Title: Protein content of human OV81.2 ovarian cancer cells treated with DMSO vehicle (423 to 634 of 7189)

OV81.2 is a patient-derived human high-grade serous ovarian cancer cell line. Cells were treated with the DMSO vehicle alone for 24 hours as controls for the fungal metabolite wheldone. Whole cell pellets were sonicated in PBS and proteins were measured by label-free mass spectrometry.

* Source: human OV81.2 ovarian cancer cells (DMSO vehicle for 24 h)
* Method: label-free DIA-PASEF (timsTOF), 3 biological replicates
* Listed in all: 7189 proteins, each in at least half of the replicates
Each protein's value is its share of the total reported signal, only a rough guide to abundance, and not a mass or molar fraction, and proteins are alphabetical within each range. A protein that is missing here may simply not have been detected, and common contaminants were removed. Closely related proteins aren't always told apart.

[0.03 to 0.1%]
* ABRACL (Costars family protein ABRACL) [Q9P1F3]
* ACTBL2 (Beta-actin-like protein 2) [Q562R1]
* ACTG2 (Actin, gamma-enteric smooth muscle) [P63267]
* ACTN1 (Alpha-actinin-1) [P12814]
* ACTR2 (Actin-related protein 2) [P61160]
* ADH5 (Alcohol dehydrogenase class-3) [P11766]
* ADSL (Adenylosuccinate lyase) [P30566]
* AHSA1 (Activator of 90 kDa heat shock protein ATPase homolog 1) [O95433]
* AIP (AH receptor-interacting protein) [O00170]
* AK2 (Adenylate kinase 2, mitochondrial) [P54819]
* ANXA6 (Annexin A6) [P08133]
* AP2S1 (AP-2 complex subunit sigma) [P53680]
* APEX1 (DNA repair nuclease/redox regulator APEX1) [P27695]
* APRT (Adenine phosphoribosyltransferase) [P07741]
* ARPC1B (Actin-related protein 2/3 complex subunit 1B) [O15143]
* ATAD3A (ATPase family AAA domain-containing protein 3A) [Q9NVI7]
* ATOX1 (Copper transport protein ATOX1) [O00244]
* ATP1A1 (Sodium/potassium-transporting ATPase subunit alpha-1) [P05023]
* ATP5F1E/ATP5F1EP2 (ATP synthase F(1) complex subunit epsilon, mitochondrial) [P56381]
* ATR (Serine/threonine-protein kinase ATR) [Q13535]
* BAZ1B (Tyrosine-protein kinase BAZ1B) [Q9UIG0]
* BTF3 (Transcription factor BTF3) [P20290]
* CAD (Multifunctional protein CAD) [P27708]
* CALM1/CALM2/CALM3 (Calmodulin-1) [P0DP23]
* CANX (Calnexin) [P27824]
* CAPN1 (Calpain-1 catalytic subunit) [P07384]
* CBX3 (Chromobox protein homolog 3) [Q13185]
* CCAR2 (Cell cycle and apoptosis regulator protein 2) [Q8N163]
* CDC37 (Hsp90 co-chaperone Cdc37) [Q16543]
* CEP85 (Centrosomal protein of 85 kDa) [Q6P2H3]
* CHORDC1 (Cysteine and histidine-rich domain-containing protein 1) [Q9UHD1]
* CLTA (Clathrin light chain A) [P09496]
* CMPK1 (UMP-CMP kinase) [P30085]
* COPS2 (COP9 signalosome complex subunit 2) [P61201]
* CORO1B (Coronin-1B) [Q9BR76]
* COX4I1 (Cytochrome c oxidase subunit 4 isoform 1, mitochondrial) [P13073]
* COX5A (Cytochrome c oxidase subunit 5A, mitochondrial) [P20674]
* CPNE3 (Copine-3) [O75131]
* CRYZ (Quinone oxidoreductase) [Q08257]
* CSDE1 (Cold shock domain-containing protein E1) [O75534]
* CSNK2A1 (Casein kinase II subunit alpha) [P68400]
* CYB5R3 (NADH-cytochrome b5 reductase 3) [P00387]
* CYC1 (Cytochrome c1, heme protein, mitochondrial) [P08574]
* CYCS (Cytochrome c) [P99999]
* DBN1 (Drebrin) [Q16643]
* DCTPP1 (dCTP pyrophosphatase 1) [Q9H773]
* DDB1 (DNA damage-binding protein 1) [Q16531]
* DDOST (Dolichyl-diphosphooligosaccharide--protein glycosyltransferase 48 kDa subunit) [P39656]
* DDX1 (ATP-dependent RNA helicase DDX1) [Q92499]
* DDX17 (Probable ATP-dependent RNA helicase DDX17) [Q92841]
* DDX39A (ATP-dependent RNA helicase DDX39A) [O00148]
* DHX15 (ATP-dependent RNA helicase DHX15) [O43143]
* DNAJB1 (DnaJ homolog subfamily B member 1) [P25685]
* DST (Dystonin) [Q03001]
* DSTN (Destrin) [P60981]
* DYNC2H1 (Cytoplasmic dynein 2 heavy chain 1) [Q8NCM8]
* EIF1AX (Eukaryotic translation initiation factor 1A, X-chromosomal) [P47813]
* EIF2S1 (Eukaryotic translation initiation factor 2 subunit 1) [P05198]
* EIF3B (Eukaryotic translation initiation factor 3 subunit B) [P55884]
* EIF3G (Eukaryotic translation initiation factor 3 subunit G) [O75821]
* EIF3L (Eukaryotic translation initiation factor 3 subunit L) [Q9Y262]
* EIF4G1 (Eukaryotic translation initiation factor 4 gamma 1) [Q04637]
* ELAVL1 (ELAV-like protein 1) [Q15717]
* ESD (S-formylglutathione hydrolase) [P10768]
* ETFA (Electron transfer flavoprotein subunit alpha, mitochondrial) [P13804]
* FARSB (Phenylalanine--tRNA ligase beta subunit) [Q9NSD9]
* FAU (Ubiquitin-like FUBI-ribosomal protein eS30 fusion protein) [P62861]
* FCHSD2 (F-BAR and double SH3 domains protein 2) [O94868]
* FDPS (Farnesyl pyrophosphate synthase) [P14324]
* G3BP2 (Ras GTPase-activating protein-binding protein 2) [Q9UN86]
* GDI2 (Rab GDP dissociation inhibitor beta) [P50395]
* GET3 (ATPase GET3) [O43681]
* GLUD1 (Glutamate dehydrogenase 1, mitochondrial) [P00367]
* GOT2 (Aspartate aminotransferase, mitochondrial) [P00505]
* GSPT1 (Eukaryotic peptide chain release factor GTP-binding subunit ERF3A) [P15170]
* H2AC4/H2AC25/H2AC6 (Histone H2A type 1-B/E) [P04908]
* H2BC20P/H2BC19P (Putative histone H2B type 2-C) [Q6DN03]
* H3-7 (Histone H3-7) [Q5TEC6]
* HADHA (Trifunctional enzyme subunit alpha, mitochondrial) [P40939]
* HADHB (Trifunctional enzyme subunit beta, mitochondrial) [P55084]
* HNRNPF (Heterogeneous nuclear ribonucleoprotein F) [P52597]
* HNRNPR (Heterogeneous nuclear ribonucleoprotein R) [O43390]
* HNRNPUL2 (Heterogeneous nuclear ribonucleoprotein U-like protein 2) [Q1KMD3]
* HSPA4L (Heat shock 70 kDa protein 4L) [O95757]
* HSPB1 (Heat shock protein beta-1) [P04792]
* IPO5 (Importin-5) [O00410]
* IPO7 (Importin-7) [O95373]
* IQGAP1 (Ras GTPase-activating-like protein IQGAP1) [P46940]
* KARS1 (Lysine--tRNA ligase) [Q15046]
* KIF21B (Kinesin-like protein KIF21B) [O75037]
* LAP3 (Cytosol aminopeptidase) [P28838]
* LARP4 (La-related protein 4) [Q71RC2]
* LMAN2 (Vesicular integral-membrane protein VIP36) [Q12907]
* LMNA (Prelamin-A/C) [P02545]
* LMNB1 (Lamin-B1) [P20700]
* LSM12 (Protein LSM12) [Q3MHD2]
* LSM2 (U6 snRNA-associated Sm-like protein LSm2) [Q9Y333]
* LSM8 (U6 snRNA-associated Sm-like protein LSm8) [O95777]
* MACROH2A2 (Core histone macro-H2A.2) [Q9P0M6]
* MAPRE1 (Microtubule-associated protein RP/EB family member 1) [Q15691]
* MCM5 (DNA replication licensing factor MCM5) [P33992]
* MCM7 (DNA replication licensing factor MCM7) [P33993]
* MRPS18B (Small ribosomal subunit protein mS40) [Q9Y676]
* MRPS34 (Small ribosomal subunit protein mS34) [P82930]
* MTCH2 (Mitochondrial carrier homolog 2) [Q9Y6C9]
* MTERF3 (Transcription termination factor 3, mitochondrial) [Q96E29]
* MYG1 (MYG1 exonuclease) [Q9HB07]
* NAA10 (N-alpha-acetyltransferase 10) [P41227]
* NAA15 (N-alpha-acetyltransferase 15, NatA auxiliary subunit) [Q9BXJ9]
* NAMPT (Nicotinamide phosphoribosyltransferase) [P43490]
* NARS1 (Asparagine--tRNA ligase, cytoplasmic) [O43776]
* NAXE (NAD(P)H-hydrate epimerase) [Q8NCW5]
* NUDT21 (Cleavage and polyadenylation specificity factor subunit 5) [O43809]
* NUP62 (Nuclear pore glycoprotein p62) [P37198]
* OLA1 (Obg-like ATPase 1) [Q9NTK5]
* PAFAH1B1 (Platelet-activating factor acetylhydrolase IB subunit beta) [P43034]
* PDCD6IP (Programmed cell death 6-interacting protein) [Q8WUM4]
* PDIA6 (Protein disulfide-isomerase A6) [Q15084]
* PFDN2 (Prefoldin subunit 2) [Q9UHV9]
* PFKM (ATP-dependent 6-phosphofructokinase, muscle type) [P08237]
* PFKP (ATP-dependent 6-phosphofructokinase, platelet type) [Q01813]
* PHB1 (Prohibitin 1) [P35232]
* PLEC (Plectin) [Q15149]
* PMPCA (Mitochondrial-processing peptidase subunit alpha) [Q10713]
* POTEI (POTE ankyrin domain family member I) [P0CG38]
* PPP2CA (Serine/threonine-protein phosphatase 2A catalytic subunit alpha isoform) [P67775]
* PRKCSH (Glucosidase 2 subunit beta) [P14314]
* PRMT1 (Protein arginine N-methyltransferase 1) [Q99873]
* PRMT9 (Protein arginine N-methyltransferase 9) [Q6P2P2]
* PRPF8 (Pre-mRNA-processing-splicing factor 8) [Q6P2Q9]
* PSMA1 (Proteasome subunit alpha type-1) [P25786]
* PSMA4 (Proteasome subunit alpha type-4) [P25789]
* PSMB4 (Proteasome subunit beta type-4) [P28070]
* PSMB6 (Proteasome subunit beta type-6) [P28072]
* PSMC2 (26S proteasome regulatory subunit 7) [P35998]
* PSMC4 (26S proteasome regulatory subunit 6B) [P43686]
* PSMD13 (26S proteasome non-ATPase regulatory subunit 13) [Q9UNM6]
* PSMD4 (26S proteasome non-ATPase regulatory subunit 4) [P55036]
* PSMD8 (26S proteasome non-ATPase regulatory subunit 8) [P48556]
* PSME1 (Proteasome activator complex subunit 1) [Q06323]
* PSME3 (Proteasome activator complex subunit 3) [P61289]
* PTGR1 (Prostaglandin reductase 1) [Q14914]
* RAB1A (Ras-related protein Rab-1A) [P62820]
* RAB2A (Ras-related protein Rab-2A) [P61019]
* RAB7A (Ras-related protein Rab-7a) [P51149]
* RAP1B (Ras-related protein Rap-1b) [P61224]
* RARS1 (Arginine--tRNA ligase, cytoplasmic) [P54136]
* RBMX (RNA-binding motif protein, X chromosome) [P38159]
* RIT1 (GTP-binding protein Rit1) [Q92963]
* RNH1 (Ribonuclease inhibitor) [P13489]
* RPE (Ribulose-phosphate 3-epimerase) [Q96AT9]
* RPL18 (Large ribosomal subunit protein eL18) [Q07020]
* RPL36A (Large ribosomal subunit protein eL42) [P83881]
* RPL37A (Large ribosomal subunit protein eL43) [P61513]
* RPS19 (Small ribosomal subunit protein eS19) [P39019]
* RPS21 (Small ribosomal subunit protein eS21) [P63220]
* RPS6KA1 (Ribosomal protein S6 kinase alpha-1) [Q15418]
* RTRAF (RNA transcription, translation and transport factor protein) [Q9Y224]
* RUVBL2 (RuvB-like 2) [Q9Y230]
* S100A13 (Protein S100-A13) [Q99584]
* SCP2 (Sterol carrier protein 2) [P22307]
* SEC23A (Protein transport protein Sec23A) [Q15436]
* SEPTIN11 (Septin-11) [Q9NVA2]
* SEPTIN7 (Septin-7) [Q16181]
* SERPINH1 (Serpin H1) [P50454]
* SF3A1 (Splicing factor 3A subunit 1) [Q15459]
* SF3A3 (Splicing factor 3A subunit 3) [Q12874]
* SF3B2 (Splicing factor 3B subunit 2) [Q13435]
* SF3B3 (Splicing factor 3B subunit 3) [Q15393]
* SF3B4 (Splicing factor 3B subunit 4) [Q15427]
* SFXN1 (Sideroflexin-1) [Q9H9B4]
* SKP1 (S-phase kinase-associated protein 1) [P63208]
* SLC25A4 (ADP/ATP translocase 1) [P12235]
* SLIRP (SRA stem-loop-interacting RNA-binding protein, mitochondrial) [Q9GZT3]
* SND1 (Staphylococcal nuclease domain-containing protein 1) [Q7KZF4]
* SNRNP200 (U5 small nuclear ribonucleoprotein 200 kDa helicase) [O75643]
* SNRNP70 (U1 small nuclear ribonucleoprotein 70 kDa) [P08621]
* SOD2 (Superoxide dismutase [Mn], mitochondrial) [P04179]
* SPCS2 (Signal peptidase complex subunit 2) [Q15005]
* SPTAN1 (Spectrin alpha chain, non-erythrocytic 1) [Q13813]
* SPTBN1 (Spectrin beta chain, non-erythrocytic 1) [Q01082]
* SRM (Spermidine synthase) [P19623]
* SRSF5 (Serine/arginine-rich splicing factor 5) [Q13243]
* SSRP1 (FACT complex subunit SSRP1) [Q08945]
* ST13 (Hsc70-interacting protein) [P50502]
* STOML2 (Stomatin-like protein 2, mitochondrial) [Q9UJZ1]
* STRAP (Serine-threonine kinase receptor-associated protein) [Q9Y3F4]
* SUPT16H (FACT complex subunit SPT16) [Q9Y5B9]
* TBCA (Tubulin-specific chaperone A) [O75347]
* TBCE (Tubulin-specific chaperone E) [Q15813]
* TFRC (Transferrin receptor protein 1) [P02786]
* THRAP3 (Thyroid hormone receptor-associated protein 3) [Q9Y2W1]
* TIMM44 (Mitochondrial import inner membrane translocase subunit TIM44) [O43615]
* TMED9 (Transmembrane emp24 domain-containing protein 9) [Q9BVK6]
* TNPO1 (Transportin-1) [Q92973]
* TRA2B (Transformer-2 protein homolog beta) [P62995]
* TUBA8 (Tubulin alpha-8 chain) [Q9NY65]
* TUBB6 (Tubulin beta-6 chain) [Q9BUF5]
* TYMS (Thymidylate synthase) [P04818]
* U2AF2 (Splicing factor U2AF 65 kDa subunit) [P26368]
* U2SURP (U2 snRNP-associated SURP motif-containing protein) [O15042]
* UCK2 (Uridine-cytidine kinase 2) [Q9BZX2]
* UGP2 (UTP--glucose-1-phosphate uridylyltransferase) [Q16851]
* USP14 (Ubiquitin carboxyl-terminal hydrolase 14) [P54578]
* VARS1 (Valine--tRNA ligase) [P26640]
* VBP1 (Prefoldin subunit 3) [P61758]
* VDAC3 (Non-selective voltage-gated ion channel VDAC3) [Q9Y277]
* VPS29 (Vacuolar protein sorting-associated protein 29) [Q9UBQ0]
* VPS35 (Vacuolar protein sorting-associated protein 35) [Q96QK1]
* WARS1 (Tryptophan--tRNA ligase, cytoplasmic) [P23381]
* WDR77 (Methylosome protein WDR77) [Q9BQA1]
* YWHAB (14-3-3 protein beta/alpha) [P31946]